**plbd1a, Phospholipase B-like in Danio rerio [B3DJ80]**

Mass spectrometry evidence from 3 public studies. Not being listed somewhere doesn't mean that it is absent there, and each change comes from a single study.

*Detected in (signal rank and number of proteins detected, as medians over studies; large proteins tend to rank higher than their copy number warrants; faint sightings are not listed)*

  gastrointestinal tract | #120 of 1700 (1 study)
  liver | #3300 of 5200 (1 study)

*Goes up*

  day 14 (stationary phase) vs day 8 (exponential phase) [zebrafish PAC2 embryonic cell line cultured cells]: 2.1-fold (n=4)
  day 28 (late stationary phase) vs day 4 (early exponential phase) [zebrafish PAC2 embryonic cell line cultured cells]: 3.5-fold (n=3)